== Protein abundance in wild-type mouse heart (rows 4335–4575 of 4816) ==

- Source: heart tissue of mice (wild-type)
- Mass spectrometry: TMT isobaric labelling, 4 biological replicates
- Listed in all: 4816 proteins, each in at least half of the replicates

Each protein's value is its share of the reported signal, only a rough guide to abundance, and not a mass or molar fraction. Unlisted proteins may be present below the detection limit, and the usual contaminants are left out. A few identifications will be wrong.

4335. Tuba1c – Tubulin alpha-1C chain [P68373]: 1.7 ppm
4336. Smpdl3b – Acid sphingomyelinase-like phosphodiesterase 3b [P58242]: 1.7 ppm
4337. Pts – 6-pyruvoyl tetrahydrobiopterin synthase [Q9R1Z7]: 1.7 ppm
4338. Kif21a – Kinesin-like protein KIF21A [Q9QXL2]: 1.7 ppm
4339. Ssu72 – RNA polymerase II subunit A C-terminal domain phosphatase SSU72 [Q9CY97]: 1.7 ppm
4340. Pbxip1 – Pre-B-cell leukemia transcription factor-interacting protein 1 [Q3TVI8]: 1.7 ppm
4341. Mpp2 – MAGUK p55 subfamily member 2 [Q9WV34]: 1.7 ppm
4342. Rasa1 – Ras GTPase-activating protein 1 [E9PYG6]: 1.7 ppm
4343. Fem1aa/Fem1al – Protein fem-1 homolog A-A [Q9Z2G1]: 1.7 ppm
4344. Pex5 – Peroxisomal targeting signal 1 receptor [O09012]: 1.7 ppm
4345. Kiaa0513 – Uncharacterized protein KIAA0513 [Q8R0A7]: 1.7 ppm
4346. Ptpra – Receptor-type tyrosine-protein phosphatase alpha [P18052]: 1.7 ppm
4347. Fam50a – Protein FAM50A [Q9WV03]: 1.7 ppm
4348. Polr2h – DNA-directed RNA polymerases I, II, and III subunit RPABC3 [Q923G2]: 1.7 ppm
4349. Fhip1a – FHF complex subunit HOOK-interacting protein 1A [Q505K2]: 1.7 ppm
4350. Stk10 – Serine/threonine-protein kinase 10 [O55098]: 1.7 ppm
4351. Ap1s1 – AP-1 complex subunit sigma-1A [P61967]: 1.7 ppm
4352. Cep170 – Centrosomal protein of 170 kDa [Q6A065]: 1.7 ppm
4353. Sacs – Sacsin [Q9JLC8]: 1.7 ppm
4354. Rab6b – Ras-related protein Rab-6B [P61294]: 1.7 ppm
4355. Hgh1 – Protein HGH1 homolog [Q8C3I8]: 1.7 ppm
4356. Rabac1 – Prenylated Rab acceptor protein 1 [Q9Z0S9]: 1.7 ppm
4357. Hdac10 – Polyamine deacetylase HDAC10 [Q6P3E7]: 1.7 ppm
4358. Cyp2d22 – Cytochrome P450 [Q9JKY7]: 1.7 ppm
4359. Cd2bp2 – CD2 antigen cytoplasmic tail-binding protein 2 [Q9CWK3]: 1.7 ppm
4360. Ptpmt1 – Phosphatidylglycerophosphatase and protein-tyrosine phosphatase 1 [Q66GT5]: 1.7 ppm
4361. Pltp – Phospholipid transfer protein [P55065]: 1.7 ppm
4362. Rnf13 – E3 ubiquitin-protein ligase RNF13 [O54965]: 1.6 ppm
4363. Otud4 – OTU domain-containing protein 4 [B2RRE7]: 1.6 ppm
4364. Cog7 – Conserved oligomeric Golgi complex subunit 7 [Q3UM29]: 1.6 ppm
4365. Mov10 – Putative helicase MOV-10 [P23249]: 1.6 ppm
4366. Elp3 – Elongator complex protein 3 [Q9CZX0]: 1.6 ppm
4367. Slc1a3 – Excitatory amino acid transporter 1 [P56564]: 1.6 ppm
4368. Elp4 – Elongator complex protein 4 [Q9ER73]: 1.6 ppm
4369. Cib1 – Calcium and integrin-binding protein 1 [Q9Z0F4]: 1.6 ppm
4370. Prrc2c – Protein PRRC2C [Q3TLH4]: 1.6 ppm
4371. Vps16 – Vacuolar protein sorting-associated protein 16 homolog [Q920Q4]: 1.6 ppm
4372. Lgals8 – Galectin-8 [Q9JL15]: 1.6 ppm
4373. Acp2 – Lysosomal acid phosphatase [P24638]: 1.6 ppm
4374. Lrsam1 – E3 ubiquitin-protein ligase LRSAM1 [Q80ZI6]: 1.6 ppm
4375. Tmem135 – Transmembrane protein 135 [Q9CYV5]: 1.6 ppm
4376. Rai14 – Ankycorbin [Q9EP71]: 1.6 ppm
4377. Chkb – Choline/ethanolamine kinase [O55229]: 1.6 ppm
4378. Fmnl3 – Formin-like protein 3 [Q6ZPF4]: 1.6 ppm
4379. Cacna1c – Voltage-dependent L-type calcium channel subunit alpha-1C [Q01815]: 1.6 ppm
4380. Lhpp – Phospholysine phosphohistidine inorganic pyrophosphate phosphatase [Q9D7I5]: 1.6 ppm
4381. Rusf1 – RUS family member 1 [A0A0R4J0B5]: 1.6 ppm
4382. Ddx47 – Probable ATP-dependent RNA helicase DDX47 [Q9CWX9]: 1.6 ppm
4383. Slc35a4 [A0A087WQH8]: 1.6 ppm
4384. Alg13 – UDP-N-acetylglucosamine transferase subunit ALG13 [Q9D8C3]: 1.6 ppm
4385. Rbck1 – RanBP-type and C3HC4-type zinc finger-containing protein 1 [Q9WUB0]: 1.6 ppm
4386. Mvb12b – Multivesicular body subunit 12B [Q6KAU4]: 1.6 ppm
4387. Treml1 – Trem-like transcript 1 protein [Q8K558]: 1.6 ppm
4388. Ampd2 – AMP deaminase 2 [Q9DBT5]: 1.6 ppm
4389. Washc1 – WASH complex subunit 1 [Q8VDD8]: 1.6 ppm
4390. Arhgap5 – Rho GTPase-activating protein 5 [P97393]: 1.6 ppm
4391. Nrip2 – Nuclear receptor-interacting protein 2 [Q9JHR9]: 1.6 ppm
4392. Arfgap3 – ADP-ribosylation factor GTPase-activating protein 3 [Q9D8S3]: 1.6 ppm
4393. Lsm14b – Protein LSM14 homolog B [Q8CGC4]: 1.5 ppm
4394. Colec11 – Collectin-11 [Q3SXB8]: 1.5 ppm
4395. Ankrd28 – Serine/threonine-protein phosphatase 6 regulatory ankyrin repeat subunit A [Q505D1]: 1.5 ppm
4396. Ap3s1 – AP-3 complex subunit sigma-1 [Q9DCR2]: 1.5 ppm
4397. Eepd1 – Endonuclease/exonuclease/phosphatase family domain-containing protein 1 [Q3TGW2]: 1.5 ppm
4398. Rint1 – RAD50-interacting protein 1 [Q8BZ36]: 1.5 ppm
4399. Gnptg – N-acetylglucosamine-1-phosphotransferase subunit gamma [Q6S5C2]: 1.5 ppm
4400. Rrs1 – Ribosome biogenesis regulatory protein homolog [Q9CYH6]: 1.5 ppm
4401. Nhlrc1 – E3 ubiquitin-protein ligase NHLRC1 [Q8BR37]: 1.5 ppm
4402. Rela – Transcription factor p65 [Q04207]: 1.5 ppm
4403. Nop2 – 28S rRNA (cytosine-C(5))-methyltransferase [Q922K7]: 1.5 ppm
4404. Usp25 – Ubiquitin carboxyl-terminal hydrolase 25 [P57080]: 1.5 ppm
4405. Kdsr – 3-ketodihydrosphingosine reductase [Q6GV12]: 1.5 ppm
4406. Pcyox1l – Prenylcysteine oxidase 1-like [Q8C7K6]: 1.5 ppm
4407. Ttc12 – Tetratricopeptide repeat protein 12 [Q8BW49]: 1.5 ppm
4408. Dohh – Deoxyhypusine hydroxylase [Q99LN9]: 1.5 ppm
4409. Camkv – CaM kinase-like vesicle-associated protein [Q3UHL1]: 1.5 ppm
4410. Dpp8 – Dipeptidyl peptidase 8 [Q80YA7]: 1.5 ppm
4411. Lipe – Hormone-sensitive lipase [P54310]: 1.5 ppm
4412. Vps37b – Vacuolar protein sorting-associated protein 37B [Q8R0J7]: 1.5 ppm
4413. Fry – Protein furry homolog [E9Q8I9]: 1.5 ppm
4414. Senp8 – Sentrin-specific protease 8 [Q9D2Z4]: 1.5 ppm
4415. Cask – Peripheral plasma membrane protein CASK [O70589]: 1.5 ppm
4416. Trir – Telomerase RNA component interacting RNase [Q9D735]: 1.5 ppm
4417. Commd5 – COMM domain-containing protein 5 [Q8R395]: 1.5 ppm
4418. Homer3 – Homer protein homolog 3 [Q99JP6]: 1.5 ppm
4419. Git1 – ARF GTPase-activating protein GIT1 [Q68FF6]: 1.5 ppm
4420. Gmds – GDP-mannose 4,6 dehydratase [Q8K0C9]: 1.5 ppm
4421. Phka2 – Phosphorylase b kinase regulatory subunit alpha, liver isoform [Q8BWJ3]: 1.5 ppm
4422. Cherp – Calcium homeostasis endoplasmic reticulum protein [Q8CGZ0]: 1.5 ppm
4423. Nedd1 – Protein NEDD1 [P33215]: 1.5 ppm
4424. Pip4p2 – Type 2 phosphatidylinositol 4,5-bisphosphate 4-phosphatase [Q9CZX7]: 1.5 ppm
4425. Fam98c – Family with sequence similarity 98, member C [E9PYD1]: 1.5 ppm
4426. Csrp2 – Cysteine and glycine-rich protein 2 [P97314]: 1.5 ppm
4427. Cc2d1b – Coiled-coil and C2 domain-containing protein 1B [Q8BRN9]: 1.5 ppm
4428. Gkap1 – G kinase-anchoring protein 1 [Q9JMB0]: 1.5 ppm
4429. Akr1b8 – Aldose reductase-related protein 2 [P45377]: 1.5 ppm
4430. Ftsj3 – pre-rRNA 2'-O-ribose RNA methyltransferase FTSJ3 [Q9DBE9]: 1.5 ppm
4431. Nectin1 – Nectin-1 [Q9JKF6]: 1.5 ppm
4432. Map4k5 – Mitogen-activated protein kinase kinase kinase kinase 5 [Q8BPM2]: 1.5 ppm
4433. Abr – Active breakpoint cluster region-related protein [Q5SSL4]: 1.5 ppm
4434. Nme1 – Nucleoside diphosphate kinase A [P15532]: 1.5 ppm
4435. Dgke – Diacylglycerol kinase epsilon [Q9R1C6]: 1.5 ppm
4436. Armh3 – Armadillo-like helical domain-containing protein 3 [Q6PD19]: 1.5 ppm
4437. Hepacam – Hepatic and glial cell adhesion molecule [Q640R3]: 1.5 ppm
4438. Pdpk1 – 3-phosphoinositide-dependent protein kinase 1 [Q9Z2A0]: 1.5 ppm
4439. Atp11a – Phospholipid-transporting ATPase IH [P98197]: 1.4 ppm
4440. Mtmr9 – Myotubularin-related protein 9 [Q9Z2D0]: 1.4 ppm
4441. Fkbp11 – Peptidyl-prolyl cis-trans isomerase FKBP11 [Q9D1M7]: 1.4 ppm
4442. Cux1 – Homeobox protein cut-like 1 [P53564]: 1.4 ppm
4443. Sel1l – Protein sel-1 homolog 1 [Q9Z2G6]: 1.4 ppm
4444. Dennd10 – DENN domain-containing protein 10 [Q9D8N2]: 1.4 ppm
4445. Proc – Vitamin K-dependent protein C [P33587]: 1.4 ppm
4446. Enpp3 – Ectonucleotide pyrophosphatase/phosphodiesterase family member 3 [Q6DYE8]: 1.4 ppm
4447. Tmem87a – Transmembrane protein 87A [Q8BXN9]: 1.4 ppm
4448. Plcxd3 – PI-PLC X domain-containing protein 3 [Q8BLJ3]: 1.4 ppm
4449. Ptpn12 – Tyrosine-protein phosphatase non-receptor type 12 [P35831]: 1.4 ppm
4450. Fuom – Fucose mutarotase [Q8R2K1]: 1.4 ppm
4451. Fcsk – L-fucose kinase [Q7TMC8]: 1.4 ppm
4452. Gmppa – Mannose-1-phosphate guanylyltransferase regulatory subunit alpha [Q922H4]: 1.4 ppm
4453. Susd2 – Sushi domain-containing protein 2 [Q9DBX3]: 1.4 ppm
4454. Man2b2 – Epididymis-specific alpha-mannosidase [O54782]: 1.4 ppm
4455. Dis3 – Exosome complex exonuclease RRP44 [Q9CSH3]: 1.4 ppm
4456. Lig3 – DNA ligase 3 [P97386]: 1.4 ppm
4457. Nectin2 – Nectin-2 [P32507]: 1.4 ppm
4458. Snupn – Snurportin-1 [Q80W37]: 1.4 ppm
4459. Cpne6 – Copine-6 [Q9Z140]: 1.4 ppm
4460. Rmc1 – Regulator of MON1-CCZ1 complex [Q8VC42]: 1.4 ppm
4461. Ccnd2 – G1/S-specific cyclin-D2 [P30280]: 1.4 ppm
4462. Umps – Uridine 5'-monophosphate synthase [P13439]: 1.4 ppm
4463. Pcid2 – PCI domain-containing protein 2 [Q8BFV2]: 1.4 ppm
4464. Ngrn – Neugrin [Q99KS2]: 1.4 ppm
4465. Gp1ba – Platelet glycoprotein Ib alpha chain [O35930]: 1.4 ppm
4466. Slc7a1/Slc7a2 – High affinity cationic amino acid transporter 1 [Q09143]: 1.4 ppm
4467. Ipo11 – Importin-11 [Q8K2V6]: 1.4 ppm
4468. Polr2i – DNA-directed RNA polymerase II subunit RPB9 [P60898]: 1.4 ppm
4469. Slc1a5 – Amino acid transporter [Q9ESU7]: 1.4 ppm
4470. Pds5a – Sister chromatid cohesion protein PDS5 homolog A [Q6A026]: 1.4 ppm
4471. Pvr – Poliovirus receptor [Q8K094]: 1.3 ppm
4472. Coq8b – Atypical kinase COQ8B, mitochondrial [Q566J8]: 1.3 ppm
4473. Gas6 – Growth arrest-specific protein 6 [Q61592]: 1.3 ppm
4474. Mtg2 – Gtpbp5 protein [I6L986]: 1.3 ppm
4475. Cdc40 – Pre-mRNA-processing factor 17 [Q9DC48]: 1.3 ppm
4476. Rbm22 – Pre-mRNA-splicing factor RBM22 [Q8BHS3]: 1.3 ppm
4477. Gga3 – ADP-ribosylation factor-binding protein GGA3 [Q8BMI3]: 1.3 ppm
4478. Dpp6 – A-type potassium channel modulatory protein DPP6 [Q9Z218]: 1.3 ppm
4479. Yrdc – Threonylcarbamoyl-AMP synthase [Q3U5F4]: 1.3 ppm
4480. CEFIP – Cardiac-enriched FHL2-interacting protein [D3Z1D3]: 1.3 ppm
4481. Nup85 – Nuclear pore complex protein Nup85 [Q8R480]: 1.3 ppm
4482. Larp4b – La-related protein 4B [Q6A0A2]: 1.3 ppm
4483. Inpp5j – Phosphatidylinositol 4,5-bisphosphate 5-phosphatase A [P59644]: 1.3 ppm
4484. Zc3h7b – Zinc finger CCCH type containing 7B [F8VPP8]: 1.3 ppm
4485. Gfpt2 – Glutamine--fructose-6-phosphate aminotransferase [isomerizing] 2 [Q9Z2Z9]: 1.3 ppm
4486. Cpm – Carboxypeptidase M [Q80V42]: 1.3 ppm
4487. Cth – Cystathionine gamma-lyase [Q8VCN5]: 1.3 ppm
4488. Thbs4 – Thrombospondin-4 [Q9Z1T2]: 1.3 ppm
4489. Srek1 – Splicing regulatory glutamine/lysine-rich protein 1 [Q8BZX4]: 1.3 ppm
4490. Hpcal4 – Hippocalcin-like protein 4 [Q8BGZ1]: 1.3 ppm
4491. Psmg3 – Proteasome assembly chaperone 3 [Q9CZH3]: 1.3 ppm
4492. Pm20d1 – N-fatty-acyl-amino acid synthase/hydrolase PM20D1 [Q8C165]: 1.3 ppm
4493. Agap3 – Arf-GAP with GTPase, ANK repeat and PH domain-containing protein 3 [Q8VHH5]: 1.3 ppm
4494. Ptprs – Receptor-type tyrosine-protein phosphatase S [B0V2N1]: 1.3 ppm
4495. Gdap1l1 – Ganglioside-induced differentiation-associated protein 1-like 1 [Q8VE33]: 1.3 ppm
4496. Ppp2r2d – Serine/threonine-protein phosphatase 2A 55 kDa regulatory subunit B delta isoform [Q925E7]: 1.3 ppm
4497. Mical3 – [F-actin]-monooxygenase MICAL3 [Q8CJ19]: 1.3 ppm
4498. Dock1 – Dedicator of cytokinesis protein 1 [Q8BUR4]: 1.3 ppm
4499. Snx7 – Sorting nexin-7 [Q9CY18]: 1.3 ppm
4500. Rmdn2 – Regulator of microtubule dynamics protein 2 [Q8BSE0]: 1.3 ppm
4501. Kti12 – Protein KTI12 homolog [Q9D1R2]: 1.3 ppm
4502. Gpc6 – Glypican-6 [Q9R087]: 1.3 ppm
4503. Slc25a19 – Mitochondrial thiamine pyrophosphate carrier [Q9DAM5]: 1.2 ppm
4504. Zdhhc5 – Palmitoyltransferase ZDHHC5 [Q8VDZ4]: 1.2 ppm
4505. Zc3h11a – Zinc finger CCCH domain-containing protein 11A [Q6NZF1]: 1.2 ppm
4506. Nubp1 – Cytosolic Fe-S cluster assembly factor NUBP1 [Q9R060]: 1.2 ppm
4507. Trmt11 – tRNA (guanine(10)-N(2))-methyltransferase TRMT11 [Q9CWH5]: 1.2 ppm
4508. Eif2d – Eukaryotic translation initiation factor 2D [Q61211]: 1.2 ppm
4509. Ntpcr – Cancer-related nucleoside-triphosphatase homolog [Q9CQA9]: 1.2 ppm
4510. Srp19 – Signal recognition particle 19 kDa protein [Q9D7A6]: 1.2 ppm
4511. Polr2d – DNA-directed RNA polymerase II subunit RPB4 [Q9D7M8]: 1.2 ppm
4512. Arhgap44 – Rho GTPase-activating protein 44 [Q5SSM3]: 1.2 ppm
4513. Ada – Adenosine deaminase [P03958]: 1.2 ppm
4514. Btbd1 – BTB/POZ domain-containing protein 1 [P58544]: 1.2 ppm
4515. Krr1 – KRR1 small subunit processome component homolog [Q8BGA5]: 1.2 ppm
4516. Atp2a3 – Sarcoplasmic/endoplasmic reticulum calcium ATPase 3 [Q64518]: 1.2 ppm
4517. Stk11 – Serine/threonine-protein kinase STK11 [Q9WTK7]: 1.2 ppm
4518. Edem3 – ER degradation-enhancing alpha-mannosidase-like protein 3 [Q2HXL6]: 1.2 ppm
4519. Jam2 – Junctional adhesion molecule B [Q9JI59]: 1.2 ppm
4520. Cntnap1 – Contactin-associated protein 1 [O54991]: 1.2 ppm
4521. Arap1 – Arf-GAP with Rho-GAP domain, ANK repeat and PH domain-containing protein 1 [Q4LDD4]: 1.2 ppm
4522. Twsg1 – Twisted gastrulation protein homolog 1 [Q9EP52]: 1.2 ppm
4523. Vps39 – Vam6/Vps39-like protein [Q8R5L3]: 1.2 ppm
4524. Mblac2 – Acyl-coenzyme A thioesterase MBLAC2 [Q8BL86]: 1.2 ppm
4525. Slc39a14 – Metal cation symporter ZIP14 [Q75N73]: 1.2 ppm
4526. Gbp9 – Guanylate-binding protein 9 [Q8BTS3]: 1.2 ppm
4527. Atp23 – Mitochondrial inner membrane protease ATP23 homolog [Q9CWQ3]: 1.2 ppm
4528. Smarca4 – SWI/SNF-related matrix-associated actin-dependent regulator of chromatin subfamily A member 4 [Q3TKT4]: 1.1 ppm
4529. Cpne2 – Copine-2 [P59108]: 1.1 ppm
4530. Mxra7 – Matrix-remodeling-associated protein 7 [Q9CZH7]: 1.1 ppm
4531. Marcksl1 – MARCKS-related protein [P28667]: 1.1 ppm
4532. Habp2 – Factor VII-activating protease [Q8K0D2]: 1.1 ppm
4533. Stx5 – Syntaxin-5 [Q8K1E0]: 1.1 ppm
4534. Sbf1 – Myotubularin-related protein 5 [Q6ZPE2]: 1.1 ppm
4535. Arl6 – ADP-ribosylation factor-like protein 6 [O88848]: 1.1 ppm
4536. Fastkd5 – FAST kinase domain-containing protein 5, mitochondrial [Q7TMV3]: 1.1 ppm
4537. Rad50 – DNA repair protein RAD50 [P70388]: 1.1 ppm
4538. Usp16 – Ubiquitin carboxyl-terminal hydrolase 16 [Q99LG0]: 1.1 ppm
4539. Nup35 – Nucleoporin NUP35 [Q8R4R6]: 1.1 ppm
4540. Itsn2 – Intersectin-2 [Q9Z0R6]: 1.1 ppm
4541. Stx16 – Syntaxin-16 [Q8BVI5]: 1.1 ppm
4542. Pik3ca – Phosphatidylinositol 4,5-bisphosphate 3-kinase catalytic subunit alpha isoform [P42337]: 1.1 ppm
4543. Mettl15 – 12S rRNA N(4)-cytidine methyltransferase METTL15 [Q9DCL4]: 1.1 ppm
4544. Apbb1ip – Amyloid beta A4 precursor protein-binding family B member 1-interacting protein [Q8R5A3]: 1.1 ppm
4545. Rbbp5 – Retinoblastoma-binding protein 5 [Q8BX09]: 1.1 ppm
4546. Med22 – Mediator of RNA polymerase II transcription subunit 22 [Q62276]: 1.1 ppm
4547. Fhod1 – FH1/FH2 domain-containing protein 1 [Q6P9Q4]: 1.1 ppm
4548. Cpsf1 – Cleavage and polyadenylation specificity factor subunit 1 [Q9EPU4]: 1.1 ppm
4549. Nckap1l – Nck-associated protein 1-like [Q8K1X4]: 1.1 ppm
4550. Sgtb – Small glutamine-rich tetratricopeptide repeat-containing protein beta [Q8VD33]: 1.1 ppm
4551. Nbas – Neuroblastoma amplified sequence [E9Q411]: 1.1 ppm
4552. Aagab – Alpha- and gamma-adaptin-binding protein p34 [Q8R2R3]: 1.1 ppm
4553. Birc6 – Dual E2 ubiquitin-conjugating enzyme/E3 ubiquitin-protein ligase BIRC6 [O88738]: 1.1 ppm
4554. Prpf3 – U4/U6 small nuclear ribonucleoprotein Prp3 [Q922U1]: 1.1 ppm
4555. Tm9sf4 – Transmembrane 9 superfamily member 4 [Q8BH24]: 1.1 ppm
4556. Paf1 – RNA polymerase II-associated factor 1 homolog [Q8K2T8]: 1 ppm
4557. Arhgap17 – Rho GTPase-activating protein 17 [Q3UIA2]: 1 ppm
4558. Tnrc6b – Trinucleotide repeat-containing gene 6B protein [Q8BKI2]: 1 ppm
4559. Armt1 – Damage-control phosphatase ARMT1 [A6H630]: 1 ppm
4560. Lama3 – Laminin subunit alpha-3 [Q61789]: 1 ppm
4561. Limd1 – LIM domain-containing protein 1 [Q9QXD8]: 1 ppm
4562. Ciao2a – Cytosolic iron-sulfur assembly component 2A [Q9DCL2]: 1 ppm
4563. Dnajc10 – DnaJ homolog subfamily C member 10 [Q9DC23]: 1 ppm
4564. Nbeal1 – Neurobeachin like 1 [E9PYP2]: 0.99 ppm
4565. Supt6h – Transcription elongation factor SPT6 [Q62383]: 0.99 ppm
4566. Rbms1/Rbms3 – RNA-binding motif, single-stranded-interacting protein 1 [Q91W59]: 0.98 ppm
4567. Pak3 – Serine/threonine-protein kinase PAK 3 [Q61036]: 0.98 ppm
4568. Loxl2 – Lysyl oxidase homolog 2 [P58022]: 0.98 ppm
4569. Xab2 – Pre-mRNA-splicing factor SYF1 [Q9DCD2]: 0.98 ppm
4570. Creb1/Crem – Cyclic AMP-responsive element-binding protein 1 [Q01147]: 0.98 ppm
4571. Plvap – Plasmalemma vesicle-associated protein [Q91VC4]: 0.97 ppm
4572. Tex264 – Testis-expressed protein 264 homolog [E9Q137]: 0.97 ppm
4573. Pih1d1 – PIH1 domain-containing protein 1 [Q9CQJ2]: 0.97 ppm
4574. Otub2 – Ubiquitin thioesterase OTUB2 [Q9CQX0]: 0.96 ppm
4575. Kdm3b – Lysine-specific demethylase 3B [Q6ZPY7]: 0.96 ppm